# Mytilus galloprovincialis T-complex protein 1 subunit eta (MGAL_10B032682) [A0A8B6BET1]

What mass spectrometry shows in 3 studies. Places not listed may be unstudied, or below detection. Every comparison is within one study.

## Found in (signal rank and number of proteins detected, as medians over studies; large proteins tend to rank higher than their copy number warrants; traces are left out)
oocytes [no. 120 of 2700 (1 study)]
gill [no. 170 of 3600 (1 study)]
hemocytes [no. 430 of 1100 (1 study)]